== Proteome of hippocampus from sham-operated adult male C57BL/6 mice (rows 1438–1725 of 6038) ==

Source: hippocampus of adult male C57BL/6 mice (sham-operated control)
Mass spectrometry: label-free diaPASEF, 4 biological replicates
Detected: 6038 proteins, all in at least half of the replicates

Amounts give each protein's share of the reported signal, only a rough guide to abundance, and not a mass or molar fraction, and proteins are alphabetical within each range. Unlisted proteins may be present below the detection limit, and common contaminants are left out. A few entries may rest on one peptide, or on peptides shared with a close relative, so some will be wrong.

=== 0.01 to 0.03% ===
Abcb7, Iron-sulfur clusters transporter ABCB7, mitochondrial [Q61102]
Ablim1, Actin-binding LIM protein 1 [Q8K4G5]
Acadl, Long-chain specific acyl-CoA dehydrogenase, mitochondrial [P51174]
Actr10, Actin-related protein 10 [Q9QZB7]
Adss2, Adenylosuccinate synthetase isozyme 2 [P46664]
Agap2, Arf-GAP with GTPase, ANK repeat and PH domain-containing protein 2 [Q3UHD9]
Aldh1b1, Aldehyde dehydrogenase X, mitochondrial [Q9CZS1]
Aldh3a2, Aldehyde dehydrogenase family 3 member A2 [P47740]
Aldh4a1, Delta-1-pyrroline-5-carboxylate dehydrogenase, mitochondrial [Q8CHT0]
Alg2, Alpha-1,3/1,6-mannosyltransferase ALG2 [Q9DBE8]
Anxa11, Annexin A11 [P97384]
Anxa3, Annexin A3 [O35639]
Ap3m1, AP-3 complex subunit mu-1 [Q9JKC8]
Ap3m2, AP-3 complex subunit mu-2 [Q8R2R9]
Apmap, Adipocyte plasma membrane-associated protein [Q9D7N9]
Asl, Argininosuccinate lyase [Q91YI0]
Aspa, Aspartoacylase [Q8R3P0]
Astn1, Astrotactin-1 [Q61137]
Atad1, Outer mitochondrial transmembrane helix translocase [Q9D5T0]
Atxn10, Ataxin-10 [P28658]
Bag6, Large proline-rich protein BAG6 [Q9Z1R2]
Bcap31, B-cell receptor-associated protein 31 [Q61335]
Blvra, Biliverdin reductase A [Q9CY64]
Brsk2, Serine/threonine-protein kinase BRSK2 [Q69Z98]
Cab39, Calcium-binding protein 39 [Q06138]
Cacna1e, Voltage-dependent R-type calcium channel subunit alpha-1E [Q61290]
Cacna2d3, Voltage-dependent calcium channel subunit alpha-2/delta-3 [Q9Z1L5]
Carmil2, Capping protein, Arp2/3 and myosin-I linker protein 2 [Q3V3V9]
Caskin1, Caskin-1 [Q6P9K8]
Cd9, CD9 antigen [P40240]
Cept1, Choline/ethanolaminephosphotransferase 1 [Q8BGS7]
Cfl2, Cofilin-2 [P45591]
Chmp4b, Charged multivesicular body protein 4b [Q9D8B3]
Clu, Clusterin [Q06890]
Cntnap2, Contactin-associated protein-like 2 [Q9CPW0]
Copa, Coatomer subunit alpha [Q8CIE6]
Csde1, Cold shock domain-containing protein E1 [Q91W50]
Cul3, Cullin-3 [Q9JLV5]
Cygb, Cytoglobin [Q9CX80]
Dclk2, Serine/threonine-protein kinase DCLK2 [Q6PGN3]
Dctn4, Dynactin subunit 4 [Q8CBY8]
Ddx39a, ATP-dependent RNA helicase DDX39A [Q8VDW0]
Ddx6, Probable ATP-dependent RNA helicase DDX6 [P54823]
Dgkg, Diacylglycerol kinase gamma [Q91WG7]
Dnajb6, DnaJ homolog subfamily B member 6 [O54946]
Dnajc11, DnaJ homolog subfamily C member 11 [Q5U458]
Dock4, Dedicator of cytokinesis protein 4 [P59764]
Drg2, Developmentally-regulated GTP-binding protein 2 [Q9QXB9]
Dtna, Dystrobrevin alpha [Q9D2N4]
Dynlrb1, Dynein light chain roadblock-type 1 [P62627]
Echdc1, Ethylmalonyl-CoA decarboxylase [Q9D9V3]
Eif2s1, Eukaryotic translation initiation factor 2 subunit 1 [Q6ZWX6]
Eif3a, Eukaryotic translation initiation factor 3 subunit A [P23116]
Eif3c, Eukaryotic translation initiation factor 3 subunit C [Q8R1B4]
Eif4e, Eukaryotic translation initiation factor 4E [P63073]
Epn1, Epsin-1 [Q80VP1]
Epn2, Epsin-2 [Q8CHU3]
Etf1, Eukaryotic peptide chain release factor subunit 1 [Q8BWY3]
Ezr, Ezrin [P26040]
Fabp7, Fatty acid-binding protein, brain [P51880]
Fech, Ferrochelatase, mitochondrial [P22315]
Fkbp3, Peptidyl-prolyl cis-trans isomerase FKBP3 [Q62446]
Gabra2, Gamma-aminobutyric acid receptor subunit alpha-2 [P26048]
Gabrb2, Gamma-aminobutyric acid receptor subunit beta-2 [P63137]
Gabrb3, Gamma-aminobutyric acid receptor subunit beta-3 [P63080]
Gad1, Glutamate decarboxylase 1 [P48318]
Gatd1, Glutamine amidotransferase-like class 1 domain-containing protein 1 [Q8BFQ8]
Ggt7, Glutathione hydrolase 7 [Q99JP7]
Ghitm, Growth hormone-inducible transmembrane protein [Q91VC9]
Gmpr, GMP reductase 1 [Q9DCZ1]
Gna13, Guanine nucleotide-binding protein subunit alpha-13 [P27601]
Gng4, Guanine nucleotide-binding protein G(I)/G(S)/G(O) subunit gamma-4 [P50153]
Gnl1, Guanine nucleotide-binding protein-like 1 [P36916]
Gpx1, Glutathione peroxidase 1 [P11352]
Grm5, Metabotropic glutamate receptor 5 [Q3UVX5]
Gsk3a, Glycogen synthase kinase-3 alpha [Q2NL51]
Gucy1a1, Guanylate cyclase soluble subunit alpha-1 [Q9ERL9]
Hars1, Histidine--tRNA ligase, cytoplasmic [Q61035]
Hint2, Adenosine 5'-monophosphoramidase HINT2 [Q9D0S9]
Hsd17b4, Peroxisomal multifunctional enzyme type 2 [P51660]
Hsdl1, Inactive hydroxysteroid dehydrogenase-like protein 1 [Q8BTX9]
Iars1, Isoleucine--tRNA ligase, cytoplasmic [Q8BU30]
Impact, Protein IMPACT [O55091]
Itpa, Inosine triphosphate pyrophosphatase [Q9D892]
Itpr1, Inositol 1,4,5-trisphosphate-gated calcium channel ITPR1 [P11881]
Kcna1, Potassium voltage-gated channel subfamily A member 1 [P16388]
Kcnd2, A-type voltage-gated potassium channel KCND2 [Q9Z0V2]
Kcnq2, Potassium voltage-gated channel subfamily KQT member 2 [Q9Z351]
Kgd4, Alpha-ketoglutarate dehydrogenase component 4 [Q9CQX8]
Khdrbs1, KH domain-containing, RNA-binding, signal transduction-associated protein 1 [Q60749]
Kif1a, Kinesin-like protein KIF1A [P33173]
Kif1b, Kinesin-like protein KIF1B [Q60575]
Klc2, Kinesin light chain 2 [O88448]
Ksr1, Kinase suppressor of Ras 1 [Q61097]
Lgi2, Leucine-rich repeat LGI family member 2 [Q8K4Z0]
Lmnb1, Lamin-B1 [P14733]
Lsm3, U6 snRNA-associated Sm-like protein LSm3 [P62311]
Map7d1, MAP7 domain-containing protein 1 [A2AJI0]
Mocs1, Molybdenum cofactor biosynthesis protein 1 [Q5RKZ7]
Mpst, 3-mercaptopyruvate sulfurtransferase [Q99J99]
mt-Co3, Cytochrome c oxidase subunit 3 [P00416]
Mthfd1l, Monofunctional C1-tetrahydrofolate synthase, mitochondrial [Q3V3R1]
Mvd, Diphosphomevalonate decarboxylase [Q99JF5]
Myef2, Myelin expression factor 2 [Q8C854]
Myo18a, Unconventional myosin-XVIIIa [Q9JMH9]
Nans, N-acetylneuraminate-9-phosphate synthase [Q99J77]
Ndrg1, Protein NDRG1 [Q62433]
Ndufa11, NADH dehydrogenase [ubiquinone] 1 alpha subcomplex subunit 11 [Q9D8B4]
Ndufaf2, NADH dehydrogenase [ubiquinone] 1 alpha subcomplex assembly factor 2 [Q59J78]
Ndufaf3, NADH dehydrogenase [ubiquinone] 1 alpha subcomplex assembly factor 3 [Q9JKL4]
Ndufb8, NADH dehydrogenase [ubiquinone] 1 beta subcomplex subunit 8, mitochondrial [Q9D6J5]
Necab2, N-terminal EF-hand calcium-binding protein 2 [Q91ZP9]
Nfu1, NFU1 iron-sulfur cluster scaffold homolog, mitochondrial [Q9QZ23]
Nipbl, Nipped-B-like protein [Q6KCD5]
Nras, GTPase NRas [P08556]
Nrxn3, Neurexin-3 [Q6P9K9]
Numbl, Numb-like protein [O08919]
Ociad1, OCIA domain-containing protein 1 [Q9CRD0]
P4hb, Protein disulfide-isomerase [P09103]
Pak2, Serine/threonine-protein kinase PAK 2 [Q8CIN4]
Pakap, PALM2-AKAP2 fusion protein [O54931]
Pck2, Phosphoenolpyruvate carboxykinase [GTP], mitochondrial [Q8BH04]
Pdap1, 28 kDa heat- and acid-stable phosphoprotein [Q3UHX2]
Pdcd10, Programmed cell death protein 10 [Q8VE70]
Pgbd5, PiggyBac transposable element-derived protein 5 [D3YZI9]
Pgrmc2, Membrane-associated progesterone receptor component 2 [Q80UU9]
Pin1, Peptidyl-prolyl cis-trans isomerase NIMA-interacting 1 [Q9QUR7]
Pip4k2a, Phosphatidylinositol 5-phosphate 4-kinase type-2 alpha [O70172]
Plppr4, Phospholipid phosphatase-related protein type 4 [Q7TME0]
Pmpcb, Mitochondrial-processing peptidase subunit beta [Q9CXT8]
Por, NADPH--cytochrome P450 reductase [P37040]
Ppp1r2, Protein phosphatase inhibitor 2 [Q9DCL8]
Ppp2r5c, Serine/threonine-protein phosphatase 2A 56 kDa regulatory subunit gamma isoform [Q60996]
Prkar2a, cAMP-dependent protein kinase type II-alpha regulatory subunit [P12367]
Prmt8, Protein arginine N-methyltransferase 8 [Q6PAK3]
Prps1, Ribose-phosphate pyrophosphokinase 1 [Q9D7G0]
Psma2, Proteasome subunit alpha type-2 [P49722]
Psmd14, 26S proteasome non-ATPase regulatory subunit 14 [O35593]
Psmd2, 26S proteasome non-ATPase regulatory subunit 2 [Q8VDM4]
Psmd6, 26S proteasome non-ATPase regulatory subunit 6 [Q99JI4]
Psmd8, 26S proteasome non-ATPase regulatory subunit 8 [Q9CX56]
Psph, Phosphoserine phosphatase [Q99LS3]
Ptk2, Focal adhesion kinase 1 [P34152]
Rapgef2, Rap guanine nucleotide exchange factor 2 [Q8CHG7]
Rars1, Arginine--tRNA ligase, cytoplasmic [Q9D0I9]
Rbfox3, RNA binding protein fox-1 homolog 3 [Q8BIF2]
Rhog, Rho-related GTP-binding protein RhoG [P84096]
Rnmt, mRNA cap guanine-N(7) methyltransferase [Q9D0L8]
Rpl34, Large ribosomal subunit protein eL34 [Q9D1R9]
Rpl35, Large ribosomal subunit protein uL29 [Q6ZWV7]
Rpl5, Large ribosomal subunit protein uL18 [P47962]
Rps26, Small ribosomal subunit protein eS26 [P62855]
Rps27, Small ribosomal subunit protein eS27 [Q6ZWU9]
Rtcb, RNA-splicing ligase RtcB homolog [Q99LF4]
Scai, Protein SCAI [Q8C8N2]
Scg2, Secretogranin-2 [Q03517]
Sec61b, Protein transport protein Sec61 subunit beta [Q9CQS8]
Serpinb6, Serpin B6 [Q60854]
Setd7, Histone-lysine N-methyltransferase SETD7 [Q8VHL1]
Sf1, Splicing factor 1 [Q64213]
Sh3gl3, Endophilin-A3 [Q62421]
Sik3, Serine/threonine-protein kinase SIK3 [Q6P4S6]
Slc12a2, Solute carrier family 12 member 2 [P55012]
Slc25a25, Mitochondrial adenyl nucleotide antiporter SLC25A25 [A2ASZ8]
Slc38a3, Sodium-coupled neutral amino acid transporter 3 [Q9DCP2]
Slc6a7, Sodium-dependent proline transporter [Q6PGE7]
Slc7a10, Asc-type amino acid transporter 1 [P63115]
Slitrk1, SLIT and NTRK-like protein 1 [Q810C1]
Smap1, Stromal membrane-associated protein 1 [Q91VZ6]
Smap2, Stromal membrane-associated protein 2 [Q7TN29]
Snd1, Staphylococcal nuclease domain-containing protein 1 [Q78PY7]
Snph, Syntaphilin [Q80U23]
Srgap3, SLIT-ROBO Rho GTPase-activating protein 3 [Q812A2]
Stam, Signal transducing adapter molecule 1 [P70297]
Stk24, Serine/threonine-protein kinase 24 [Q99KH8]
Strn, Striatin [O55106]
Strn3, Striatin-3 [Q9ERG2]
Sub1, Activated RNA polymerase II transcriptional coactivator p15 [P11031]
Tars1, Threonine--tRNA ligase 1, cytoplasmic [Q9D0R2]
Tbca, Tubulin-specific chaperone A [P48428]
Tdrd9, ATP-dependent RNA helicase TDRD9 [Q14BI7]
Tecpr1, Tectonin beta-propeller repeat-containing protein 1 [Q80VP0]
Thop1, Thimet oligopeptidase [Q8C1A5]
Timm22, Mitochondrial import inner membrane translocase subunit Tim22 [Q9CQ85]
Timm29, Mitochondrial import inner membrane translocase subunit Tim29 [Q8BGX2]
Tmed10, Transmembrane emp24 domain-containing protein 10 [Q9D1D4]
Tmx2, Thioredoxin-related transmembrane protein 2 [Q9D710]
Tomm34, Mitochondrial import receptor subunit TOM34 [Q9CYG7]
Tpd52l2, Tumor protein D54 [Q9CYZ2]
Triqk, Triple QxxK/R motif-containing protein [B2B9E1]
Twf2, Twinfilin-2 [Q9Z0P5]
Uba3, NEDD8-activating enzyme E1 catalytic subunit [Q8C878]
Ube2o, (E3-independent) E2 ubiquitin-conjugating enzyme UBE2O [Q6ZPJ3]
Ubfd1, Ubiquitin domain-containing protein UBFD1 [Q78JW9]
Uso1, General vesicular transport factor p115 [Q9Z1Z0]
Vamp1, Vesicle-associated membrane protein 1 [Q62442]
Vps45, Vacuolar protein sorting-associated protein 45 [P97390]
Wdr44, WD repeat-containing protein 44 [Q6NVE8]

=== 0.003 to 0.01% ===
Ablim2, Actin-binding LIM protein 2 [Q8BL65]
Acadsb, Short/branched chain specific acyl-CoA dehydrogenase, mitochondrial [Q9DBL1]
Adrm1, Proteasomal ubiquitin receptor ADRM1 [Q9JKV1]
Aifm1, Apoptosis-inducing factor 1, mitochondrial [Q9Z0X1]
Ampd2, AMP deaminase 2 [Q9DBT5]
Arcn1, Coatomer subunit delta [Q5XJY5]
Atp9a, Probable phospholipid-transporting ATPase IIA [O70228]
C2cd2l, Phospholipid transfer protein C2CD2L [Q80X80]
Calb2, Calretinin [Q08331]
Chmp3, Charged multivesicular body protein 3 [Q9CQ10]
Clybl, Citramalyl-CoA lyase, mitochondrial [Q8R4N0]
Cmas, N-acylneuraminate cytidylyltransferase [Q99KK2]
Coasy, Bifunctional coenzyme A synthase [Q9DBL7]
Cops5, COP9 signalosome complex subunit 5 [O35864]
Cops6, COP9 signalosome complex subunit 6 [O88545]
Crat, Carnitine O-acetyltransferase [P47934]
Crkl, Crk-like protein [P47941]
Denr, Density-regulated protein [Q9CQJ6]
Eif3e, Eukaryotic translation initiation factor 3 subunit E [P60229]
Eif3l, Eukaryotic translation initiation factor 3 subunit L [Q8QZY1]
Elfn2, Protein phosphatase 1 regulatory subunit 29 [Q68FM6]
Eloc, Elongin-C [P83940]
Enah, Protein enabled homolog [Q03173]
Enpp6, Glycerophosphocholine cholinephosphodiesterase ENPP6 [Q8BGN3]
Exoc4, Exocyst complex component 4 [O35382]
Fmnl2, Formin-like protein 2 [A2APV2]
Fxr1, RNA-binding protein FXR1 [Q61584]
Gdpd1, Lysophospholipase D GDPD1 [Q9CRY7]
Gga1, ADP-ribosylation factor-binding protein GGA1 [Q8R0H9]
Grm3, Metabotropic glutamate receptor 3 [Q9QYS2]
Gucy1b1, Guanylate cyclase soluble subunit beta-1 [O54865]
Hsd17b10, 3-hydroxyacyl-CoA dehydrogenase type-2 [O08756]
Hsd17b8, (3R)-3-hydroxyacyl-CoA dehydrogenase [P50171]
Htt, Huntingtin [P42859]
Hycc2, Hyccin 2 [Q8C729]
Inpp4a, Inositol polyphosphate-4-phosphatase type I A [Q9EPW0]
Ipo9, Importin-9 [Q91YE6]
Lnpk, Endoplasmic reticulum junction formation protein lunapark [Q7TQ95]
Lyrm4, LYR motif-containing protein 4 [Q8K215]
Mars1, Methionine--tRNA ligase, cytoplasmic [Q68FL6]
Mat2a, S-adenosylmethionine synthase isoform type-2 [Q3THS6]
Mrpl12, Large ribosomal subunit protein bL12m [Q9DB15]
Mtpn, Myotrophin [P62774]
Mtrex, Exosome RNA helicase MTR4 [Q9CZU3]
Myadm, Myeloid-associated differentiation marker [O35682]
Naa15, N-alpha-acetyltransferase 15, NatA auxiliary subunit [Q80UM3]
Nif3l1, NIF3-like protein 1 [Q9EQ80]
Nlgn1, Neuroligin-1 [Q99K10]
Ntrk3, NT-3 growth factor receptor [Q6VNS1]
Padi2, Protein-arginine deiminase type-2 [Q08642]
Pdcd6ip, Programmed cell death 6-interacting protein [Q9WU78]
Pepd, Xaa-Pro dipeptidase [Q11136]
Pfas, Phosphoribosylformylglycinamidine synthase [Q5SUR0]
Pfdn2, Prefoldin subunit 2 [O70591]
Prpf6, Pre-mRNA-processing factor 6 [Q91YR7]
Psmc4, 26S proteasome regulatory subunit 6B [P54775]
Psmc6, 26S proteasome regulatory subunit 10B [P62334]
Pspc1, Paraspeckle component 1 [Q8R326]
Ptpn11, Tyrosine-protein phosphatase non-receptor type 11 [P35235]
Rab3b, Ras-related protein Rab-3B [Q9CZT8]
Rnpep, Aminopeptidase B [Q8VCT3]
Rpl18a, Large ribosomal subunit protein eL20 [P62717]
Rptor, Regulatory-associated protein of mTOR [Q8K4Q0]
Rras, Ras-related protein R-Ras [P10833]
Rras2, Ras-related protein R-Ras2 [P62071]
Sarnp, SAP domain-containing ribonucleoprotein [Q9D1J3]
Shisa4, Protein shisa-4 [Q8CA71]
Shisa6, Protein shisa-6 [Q3UH99]
Shpk, Sedoheptulokinase [Q9D5J6]
Sipa1l1, Signal-induced proliferation-associated 1-like protein 1 [Q8C0T5]
Slc7a5, Large neutral amino acids transporter small subunit 1 [Q9Z127]
Snrnp70, U1 small nuclear ribonucleoprotein 70 kDa [Q62376]
Snx1, Sorting nexin-1 [Q9WV80]
Sst, Somatostatin [P60041]
Ssty1, Y-linked testis-specific protein 1 [P13675]
Stx6, Syntaxin-6 [Q9JKK1]
Stx7, Syntaxin-7 [O70439]
Stxbp6, Syntaxin-binding protein 6 [Q8R3T5]
Svip, Small VCP/p97-interacting protein [Q3UZP4]
Syt7, Synaptotagmin-7 [Q9R0N7]
Tigd5, Tigger transposable element derived 5 [Q499M4]
Timm13, Mitochondrial import inner membrane translocase subunit Tim13 [P62075]
Tln1, Talin-1 [P26039]
Tmem11, Transmembrane protein 11, mitochondrial [Q8BK08]
Tprg1l, Tumor protein p63-regulated gene 1-like protein [Q9DBS2]
Trim46, Tripartite motif-containing protein 46 [Q7TNM2]
Ubl5, Ubiquitin-like protein 5 [Q9EPV8]
Uqcrq, Cytochrome b-c1 complex subunit 8 [Q9CQ69]
Vps26a, Vacuolar protein sorting-associated protein 26A [P40336]
Xpo5, Exportin-5 [Q924C1]